Nab1 (NGFI-A-binding protein 1), Rattus norvegicus

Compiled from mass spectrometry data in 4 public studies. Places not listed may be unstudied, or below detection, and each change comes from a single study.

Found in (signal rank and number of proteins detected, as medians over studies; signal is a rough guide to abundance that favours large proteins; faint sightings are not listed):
• INS-1E cells [no. 3800 of 10000 (1 study)]
• cultured neuronal cells [no. 4000 of 6300 (1 study)]

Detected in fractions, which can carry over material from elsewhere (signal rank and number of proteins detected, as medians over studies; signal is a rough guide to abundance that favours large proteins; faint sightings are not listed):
• INS-1E cells, nucleus [no. 2600 of 9300 (1 study)]

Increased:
• colonic epithelial cells isolated from male Wistar Munich rats; bile acid diet (1% w/w, 10 days) vs control diet: 1.6-fold (n=5)

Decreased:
• rat INS-1E insulinoma cells; thapsigargin 200 nM (24 h) vs untreated: 1.8-fold (n=2)

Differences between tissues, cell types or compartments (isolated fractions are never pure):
• Rattus norvegicus INS-1E cells; nucleus vs total lysate: 1.7-fold higher (n=3)